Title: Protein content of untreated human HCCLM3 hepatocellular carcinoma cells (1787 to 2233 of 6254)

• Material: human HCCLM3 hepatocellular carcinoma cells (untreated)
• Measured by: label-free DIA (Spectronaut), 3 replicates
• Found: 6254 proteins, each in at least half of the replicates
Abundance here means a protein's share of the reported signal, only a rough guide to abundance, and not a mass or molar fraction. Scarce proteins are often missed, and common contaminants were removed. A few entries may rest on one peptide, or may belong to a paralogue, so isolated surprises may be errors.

ACTL6A [O96019]: 67 ppm; HSPBP1 [Q9NZL4]: 67 ppm; AFG3L2 [Q9Y4W6]: 67 ppm; CSTF1 [Q05048]: 67 ppm; PRXL2A [Q9BRX8]: 67 ppm; PPIG [Q13427]: 67 ppm; CDK9 [P50750]: 67 ppm; MICOS13 [Q5XKP0]: 67 ppm; COPG2 [Q9UBF2]: 67 ppm; CTSA [P10619]: 67 ppm; TYMS [P04818]: 67 ppm; EHHADH [Q08426]: 66 ppm; LAMP1 [P11279]: 66 ppm; WNK3 [Q9BYP7]: 66 ppm.
SOD2 [P04179]: 66 ppm; PLD3 [Q8IV08]: 66 ppm; TRIM25 [Q14258]: 66 ppm; DNAJB4 [Q9UDY4]: 66 ppm; LAP3 [P28838]: 66 ppm; MTAP [Q13126]: 66 ppm; PUS1 [Q9Y606]: 66 ppm; IL18 [Q14116]: 66 ppm; MPP1 [Q00013]: 66 ppm; MRPS6 [P82932]: 66 ppm; MRPL21 [Q7Z2W9]: 66 ppm; FLAD1 [Q8NFF5]: 66 ppm; TTC9C [Q8N5M4]: 66 ppm; NUP133 [Q8WUM0]: 66 ppm.
TP53BP1 [Q12888]: 66 ppm; AP2A2 [O94973]: 66 ppm; SARS2 [Q9NP81]: 66 ppm; TIMM23 [O14925]: 66 ppm; AK1 [P00568]: 66 ppm; GSTK1 [Q9Y2Q3]: 66 ppm; UFL1 [O94874]: 66 ppm; AP3B1 [O00203]: 65 ppm; NFYB [P25208]: 65 ppm; MACF1 [Q9UPN3]: 65 ppm; SEPTIN11 [Q9NVA2]: 65 ppm; HEATR1 [Q9H583]: 65 ppm; CAB39 [Q9Y376]: 65 ppm; MYO1B [O43795]: 65 ppm.
KTN1 [Q86UP2]: 65 ppm; STX12 [Q86Y82]: 65 ppm; RPRD1A [Q96P16]: 65 ppm; RETSAT [Q6NUM9]: 65 ppm; LSS [P48449]: 65 ppm; COX5B [P10606]: 65 ppm; MROH1 [Q8NDA8]: 65 ppm; NEDD8 [Q15843]: 65 ppm; TNFAIP8L2 [Q6P589]: 65 ppm; VPS29 [Q9UBQ0]: 65 ppm; SLC4A7 [Q9Y6M7]: 64 ppm; BOLA2 [Q9H3K6]: 64 ppm; OASL [Q15646]: 64 ppm; NCAPD2 [Q15021]: 64 ppm.
UBE2S [Q16763]: 64 ppm; SARS1 [P49591]: 64 ppm; DNM3 [Q9UQ16]: 64 ppm; SEC16A [O15027]: 64 ppm; HNRNPAB [Q99729]: 64 ppm; NDUFB6 [O95139]: 64 ppm; STMN1 [P16949]: 64 ppm; HS1BP3 [Q53T59]: 64 ppm; CPSF1 [Q10570]: 64 ppm; RAD50 [Q92878]: 64 ppm; TIMM44 [O43615]: 64 ppm; RAVER1 [Q8IY67]: 64 ppm; SLC12A7 [Q9Y666]: 64 ppm; TRNT1 [Q96Q11]: 64 ppm.
DENND4A [Q7Z401]: 63 ppm; EPS8L2 [Q9H6S3]: 63 ppm; TRAM1 [Q15629]: 63 ppm; PIK3C2A [O00443]: 63 ppm; MRPL23 [Q16540]: 63 ppm; PRKAR2A [P13861]: 63 ppm; KARS1 [Q15046]: 63 ppm; CYB5A [P00167]: 63 ppm; FNDC3B [Q53EP0]: 63 ppm; ITPA [Q9BY32]: 63 ppm; LRSAM1 [Q6UWE0]: 63 ppm; BID [P55957]: 63 ppm; UBE2L3 [P68036]: 63 ppm; PRR11 [Q96HE9]: 63 ppm.
GYG1 [P46976]: 63 ppm; RSU1 [Q15404]: 63 ppm; AP1S1 [P61966]: 62 ppm; SMAP1 [Q8IYB5]: 62 ppm; LMAN2L [Q9H0V9]: 62 ppm; USP15 [Q9Y4E8]: 62 ppm; TMTC3 [Q6ZXV5]: 62 ppm; PNKP [Q96T60]: 62 ppm; DHX30 [Q7L2E3]: 62 ppm; LSM7 [Q9UK45]: 62 ppm; CDK11B [P21127]: 62 ppm; ATXN10 [Q9UBB4]: 62 ppm; ZYX [Q15942]: 62 ppm; SPTLC1 [O15269]: 62 ppm.
NCBP2 [P52298]: 62 ppm; THOC5 [Q13769]: 62 ppm; KPNA3 [O00505]: 62 ppm; ROMO1 [P60602]: 62 ppm; DERL2 [Q9GZP9]: 62 ppm; GALM [Q96C23]: 62 ppm; VKORC1L1 [Q8N0U8]: 62 ppm; RPA3 [P35244]: 62 ppm; MRPL1 [Q9BYD6]: 62 ppm; OVCA2 [Q8WZ82]: 61 ppm; BCCIP [Q9P287]: 61 ppm; RBM14 [Q96PK6]: 61 ppm; NAPG [Q99747]: 61 ppm; PPT1 [P50897]: 61 ppm.
MRPL45 [Q9BRJ2]: 61 ppm; LSG1 [Q9H089]: 61 ppm; TBL3 [Q12788]: 61 ppm; WDR12 [Q9GZL7]: 61 ppm; RBM3 [P98179]: 61 ppm; UMPS [P11172]: 61 ppm; HIP1 [O00291]: 61 ppm; COPS2 [P61201]: 61 ppm; SH3PXD2A [Q5TCZ1]: 61 ppm; SMIM20 [Q8N5G0]: 61 ppm; SCAMP2 [O15127]: 61 ppm; MOB4 [Q9Y3A3]: 61 ppm; PDK3 [Q15120]: 61 ppm; OSBPL8 [Q9BZF1]: 61 ppm.
SETD3 [Q86TU7]: 61 ppm; CDH17 [Q12864]: 60 ppm; MIA3 [Q5JRA6]: 60 ppm; TMEM165 [Q9HC07]: 60 ppm; ALG3 [Q92685]: 60 ppm; PHLPP1 [O60346]: 60 ppm; GOLT1B [Q9Y3E0]: 60 ppm; RBMS1 [P29558]: 60 ppm; IDE [P14735]: 60 ppm; DDX41 [Q9UJV9]: 60 ppm; LRRC40 [Q9H9A6]: 60 ppm; PSPC1 [Q8WXF1]: 60 ppm; TST [Q16762]: 60 ppm; PLXND1 [Q9Y4D7]: 60 ppm.
ACSL1 [P33121]: 60 ppm; DCUN1D1 [Q96GG9]: 60 ppm; HEBP2 [Q9Y5Z4]: 60 ppm; TRIP12 [Q14669]: 60 ppm; SORD [Q00796]: 60 ppm; TBL2 [Q9Y4P3]: 60 ppm; NDRG1 [Q92597]: 60 ppm; RFT1 [Q96AA3]: 60 ppm; EGFR [P00533]: 60 ppm; ATP6V1C1 [P21283]: 60 ppm; TOR1A [O14656]: 60 ppm; DNAJC7 [Q99615]: 60 ppm; PPP4R1 [Q8TF05]: 60 ppm; PDK1 [Q15118]: 60 ppm.
TJP1 [Q07157]: 60 ppm; TKFC [Q3LXA3]: 60 ppm; IFI16 [Q16666]: 60 ppm; PAXBP1 [Q9Y5B6]: 59 ppm; SRSF5 [Q13243]: 59 ppm; PCYT1A [P49585]: 59 ppm; APEH [P13798]: 59 ppm; COPS7B [Q9H9Q2]: 59 ppm; NUDT1 [P36639]: 59 ppm; COX7A2L [O14548]: 59 ppm; NDUFA12 [Q9UI09]: 59 ppm; LCN2 [P80188]: 59 ppm; PRNP [P04156]: 59 ppm; PMPCA [Q10713]: 59 ppm.
TJP2 [Q9UDY2]: 59 ppm; RAB8B [Q92930]: 59 ppm; ZFR [Q96KR1]: 59 ppm; KDSR [Q06136]: 59 ppm; BPNT1 [O95861]: 58 ppm; TFCP2 [Q12800]: 58 ppm; MRPL44 [Q9H9J2]: 58 ppm; LANCL1 [O43813]: 58 ppm; KIF2A [O00139]: 58 ppm; CSK [P41240]: 58 ppm; COX5A [P20674]: 58 ppm; GTF3C1 [Q12789]: 58 ppm; AGK [Q53H12]: 58 ppm; ACOT9 [Q9Y305]: 58 ppm.
LRRFIP1 [Q32MZ4]: 58 ppm; INTS3 [Q68E01]: 58 ppm; FAF2 [Q96CS3]: 58 ppm; ANO10 [Q9NW15]: 58 ppm; MAD2L1 [Q13257]: 58 ppm; DSP [P15924]: 58 ppm; HMOX1 [P09601]: 58 ppm; SERPINE1 [P05121]: 58 ppm; TMED7 [Q9Y3B3]: 58 ppm; NTPCR [Q9BSD7]: 58 ppm; SEPTIN6 [Q14141]: 58 ppm; RFC5 [P40937]: 58 ppm; ELOVL1 [Q9BW60]: 58 ppm; MRPL58 [Q14197]: 58 ppm.
GRPEL1 [Q9HAV7]: 58 ppm; HIVEP3 [Q5T1R4]: 58 ppm; SLC30A7 [Q8NEW0]: 58 ppm; SEC31A [O94979]: 58 ppm; ARL6IP1 [Q15041]: 58 ppm; NOL11 [Q9H8H0]: 57 ppm; PMVK [Q15126]: 57 ppm; CAP2 [P40123]: 57 ppm; TMX3 [Q96JJ7]: 57 ppm; DNAJC11 [Q9NVH1]: 57 ppm; FKBP8 [Q14318]: 57 ppm; JPT1 [Q9UK76]: 57 ppm; MRPL39 [Q9NYK5]: 57 ppm; POLR2E [P19388]: 57 ppm.
SLC35B2 [Q8TB61]: 57 ppm; PYCARD [Q9ULZ3]: 57 ppm; ERGIC2 [Q96RQ1]: 57 ppm; PRR14L [Q5THK1]: 57 ppm; NT5C2 [P49902]: 57 ppm; NOP10 [Q9NPE3]: 57 ppm; RAP2B [P61225]: 57 ppm; GRSF1 [Q12849]: 57 ppm; GNAI3 [P08754]: 56 ppm; ZFPL1 [O95159]: 56 ppm; SEL1L [Q9UBV2]: 56 ppm; SEC23B [Q15437]: 56 ppm; GPAT4 [Q86UL3]: 56 ppm; ATL2 [Q8NHH9]: 56 ppm.
VTA1 [Q9NP79]: 56 ppm; TATDN1 [Q6P1N9]: 56 ppm; STK39 [Q9UEW8]: 56 ppm; RHBDD2 [Q6NTF9]: 56 ppm; NUP37 [Q8NFH4]: 56 ppm; KRR1 [Q13601]: 56 ppm; MAP2K3 [P46734]: 56 ppm; GPAA1 [O43292]: 56 ppm; SNX2 [O60749]: 56 ppm; NSFL1C [Q9UNZ2]: 56 ppm; STK26 [Q9P289]: 56 ppm; GNAQ [P50148]: 56 ppm; RMDN1 [Q96DB5]: 56 ppm; HTATSF1 [O43719]: 56 ppm.
RRP1 [P56182]: 56 ppm; TMED2 [Q15363]: 55 ppm; MRPL10 [Q7Z7H8]: 55 ppm; ABRACL [Q9P1F3]: 55 ppm; DPP3 [Q9NY33]: 55 ppm; UBE2O [Q9C0C9]: 55 ppm; UBE4A [Q14139]: 55 ppm; ACADS [P16219]: 55 ppm; NIPSNAP2 [O75323]: 55 ppm; MAIP1 [Q8WWC4]: 55 ppm; FAT1 [Q14517]: 55 ppm; MAPRE3 [Q9UPY8]: 55 ppm; TEX264 [Q9Y6I9]: 55 ppm; DCAF13 [Q9NV06]: 55 ppm.
UTP15 [Q8TED0]: 55 ppm; POLR1C [O15160]: 55 ppm; COX6B1 [P14854]: 55 ppm; NAA25 [Q14CX7]: 55 ppm; ETHE1 [O95571]: 55 ppm; SMPD4 [Q9NXE4]: 55 ppm; CST3 [P01034]: 55 ppm; DDAH2 [O95865]: 55 ppm; SRPK2 [P78362]: 55 ppm; VAPB [O95292]: 55 ppm; G6PC3 [Q9BUM1]: 54 ppm; FAM136A [Q96C01]: 54 ppm; STAT3 [P40763]: 54 ppm; POLD2 [P49005]: 54 ppm.
WDR43 [Q15061]: 54 ppm; METTL2A [Q96IZ6]: 54 ppm; LARP4 [Q71RC2]: 54 ppm; TNPO2 [O14787]: 54 ppm; VASP [P50552]: 54 ppm; NDUFV2 [P19404]: 54 ppm; DLG3 [Q92796]: 54 ppm; PRPSAP1 [Q14558]: 54 ppm; TMEM38B [Q9NVV0]: 54 ppm; CD46 [P15529]: 54 ppm; TBCA [O75347]: 54 ppm; GPN1 [Q9HCN4]: 54 ppm; MRPL19 [P49406]: 54 ppm; MBNL1 [Q9NR56]: 54 ppm.
DDT [P30046]: 54 ppm; IWS1 [Q96ST2]: 54 ppm; ANO6 [Q4KMQ2]: 53 ppm; STAG2 [Q8N3U4]: 53 ppm; PGM3 [O95394]: 53 ppm; LDLR [P01130]: 53 ppm; ATG3 [Q9NT62]: 53 ppm; TSPAN15 [O95858]: 53 ppm; HACL1 [Q9UJ83]: 53 ppm; SPRYD4 [Q8WW59]: 53 ppm; EIF4B [P23588]: 53 ppm; CASP3 [P42574]: 53 ppm; LASP1 [Q14847]: 53 ppm; TRIM16 [O95361]: 53 ppm.
MAGOH [P61326]: 53 ppm; TOMM20 [Q15388]: 53 ppm; SDCBP [O00560]: 53 ppm; RIC8A [Q9NPQ8]: 53 ppm; GOLGA3 [Q08378]: 53 ppm; ASF1A [Q9Y294]: 53 ppm; PRPF31 [Q8WWY3]: 53 ppm; CCDC22 [O60826]: 53 ppm; NUDT4 [Q9NZJ9]: 53 ppm; PAAF1 [Q9BRP4]: 53 ppm; CUL1 [Q13616]: 53 ppm; LAS1L [Q9Y4W2]: 53 ppm; PSME4 [Q14997]: 53 ppm; DNAJC13 [O75165]: 53 ppm.
CTU2 [Q2VPK5]: 53 ppm; GNPNAT1 [Q96EK6]: 52 ppm; RAD23A [P54725]: 52 ppm; MEPCE [Q7L2J0]: 52 ppm; COA3 [Q9Y2R0]: 52 ppm; ARFGEF1 [Q9Y6D6]: 52 ppm; GOLGA4 [Q13439]: 52 ppm; NDUFA8 [P51970]: 52 ppm; PAIP1 [Q9H074]: 52 ppm; PXN [P49023]: 52 ppm; MYO6 [Q9UM54]: 52 ppm; ACSL5 [Q9ULC5]: 52 ppm; ZMPSTE24 [O75844]: 52 ppm; WASHC5 [Q12768]: 52 ppm.
LIG3 [P49916]: 52 ppm; EBNA1BP2 [Q99848]: 52 ppm; ERGIC3 [Q9Y282]: 52 ppm; SLC25A22 [Q9H936]: 52 ppm; ACIN1 [Q9UKV3]: 52 ppm; EXOC5 [O00471]: 52 ppm; CHTOP [Q9Y3Y2]: 52 ppm; PRXL2C [Q7RTV5]: 52 ppm; RPL35 [P42766]: 52 ppm; TMED4 [Q7Z7H5]: 52 ppm; POGLUT3 [Q7Z4H8]: 52 ppm; CSDE1 [O75534]: 52 ppm; CDC40 [O60508]: 52 ppm; PSMF1 [Q92530]: 52 ppm.
LUM [P51884]: 52 ppm; CLIP1 [P30622]: 51 ppm; ATP6AP2 [O75787]: 51 ppm; PUM1 [Q14671]: 51 ppm; PLBD2 [Q8NHP8]: 51 ppm; HINT1 [P49773]: 51 ppm; STX7 [O15400]: 51 ppm; ABCF2 [Q9UG63]: 51 ppm; SEC61A1 [P61619]: 51 ppm; PDCD5 [O14737]: 51 ppm; GIPC1 [O14908]: 51 ppm; RAC2 [P15153]: 51 ppm; SFXN3 [Q9BWM7]: 51 ppm; PTPN12 [Q05209]: 51 ppm.
TRIP6 [Q15654]: 51 ppm; DUT [P33316]: 51 ppm; HGH1 [Q9BTY7]: 51 ppm; ATXN7L3B [Q96GX2]: 51 ppm; PURB [Q96QR8]: 51 ppm; EPB41L2 [O43491]: 51 ppm; CYBA [P13498]: 51 ppm; HMOX2 [P30519]: 51 ppm; CAMK2D [Q13557]: 51 ppm; OGA [O60502]: 51 ppm; ELP3 [Q9H9T3]: 50 ppm; YIPF4 [Q9BSR8]: 50 ppm; SEC14L2 [O76054]: 50 ppm; PIGU [Q9H490]: 50 ppm.
LPP [Q93052]: 50 ppm; MIEN1 [Q9BRT3]: 50 ppm; GPRC5C [Q9NQ84]: 50 ppm; NRBP1 [Q9UHY1]: 50 ppm; SCYL2 [Q6P3W7]: 50 ppm; USP39 [Q53GS9]: 50 ppm; FAM98B [Q52LJ0]: 50 ppm; FAM98A [Q8NCA5]: 50 ppm; MSTO1 [Q9BUK6]: 50 ppm; MMGT1 [Q8N4V1]: 50 ppm; CTR9 [Q6PD62]: 50 ppm; BET1 [O15155]: 50 ppm; CRYBG1 [Q9Y4K1]: 50 ppm; SVIL [O95425]: 50 ppm.
PDCL3 [Q9H2J4]: 50 ppm; DYNC1LI2 [O43237]: 50 ppm; QNG1 [Q5T6V5]: 50 ppm; ZC3HAV1 [Q7Z2W4]: 50 ppm; NT5C3A [Q9H0P0]: 50 ppm; PBXIP1 [Q96AQ6]: 50 ppm; RGPD3 [A6NKT7]: 50 ppm; BRI3BP [Q8WY22]: 50 ppm; POGZ [Q7Z3K3]: 50 ppm; NBN [O60934]: 50 ppm; NLN [Q9BYT8]: 50 ppm; CCZ1B/CCZ1 [P86790]: 49 ppm; NCSTN [Q92542]: 49 ppm; ILVBL [A1L0T0]: 49 ppm.
GOSR2 [O14653]: 49 ppm; NDUFB3 [O43676]: 49 ppm; REEP5 [Q00765]: 49 ppm; HNRNPLL [Q8WVV9]: 49 ppm; LSM4 [Q9Y4Z0]: 49 ppm; TDRKH [Q9Y2W6]: 49 ppm; ABCB7 [O75027]: 49 ppm; VAMP7 [P51809]: 49 ppm; PRKACG [P22612]: 49 ppm; XIAP [P98170]: 49 ppm; RAB3B [P20337]: 49 ppm; EMC3 [Q9P0I2]: 49 ppm; UBAP2L [Q14157]: 49 ppm; PTBP3 [O95758]: 49 ppm.
CARMIL1 [Q5VZK9]: 49 ppm; EEA1 [Q15075]: 49 ppm; SIGMAR1 [Q99720]: 48 ppm; CDYL [Q9Y232]: 48 ppm; POLR2B [P30876]: 48 ppm; PPP1R7 [Q15435]: 48 ppm; NT5DC1 [Q5TFE4]: 48 ppm; POLR2A [P24928]: 48 ppm; NDUFB1 [O75438]: 48 ppm; RAB27B [O00194]: 48 ppm; TNKS1BP1 [Q9C0C2]: 48 ppm; DYNC1I2 [Q13409]: 48 ppm; GRAMD1A [Q96CP6]: 48 ppm; SDAD1 [Q9NVU7]: 48 ppm.
NIFK [Q9BYG3]: 48 ppm; SHMT1 [P34896]: 48 ppm; ALDH16A1 [Q8IZ83]: 48 ppm; ANAPC7 [Q9UJX3]: 48 ppm; MRE11 [P49959]: 48 ppm; WDR18 [Q9BV38]: 48 ppm; MRPL41 [Q8IXM3]: 48 ppm; MRPL9 [Q9BYD2]: 48 ppm; DDX19A [Q9NUU7]: 48 ppm; COX6C [P09669]: 48 ppm; CLU [P10909]: 48 ppm; NUP107 [P57740]: 48 ppm; WDR75 [Q8IWA0]: 47 ppm; CLCN7 [P51798]: 47 ppm.
TXNDC12 [O95881]: 47 ppm; FAM162A [Q96A26]: 47 ppm; ALG2 [Q9H553]: 47 ppm; POP7 [O75817]: 47 ppm; EPS8 [Q12929]: 47 ppm; TMOD1 [P28289]: 47 ppm; ESD [P10768]: 47 ppm; AP1B1 [Q10567]: 47 ppm; DHX36 [Q9H2U1]: 47 ppm; ACAT2 [Q9BWD1]: 47 ppm; MTHFD1L [Q6UB35]: 47 ppm; STXBP2 [Q15833]: 47 ppm; TIAL1 [Q01085]: 47 ppm.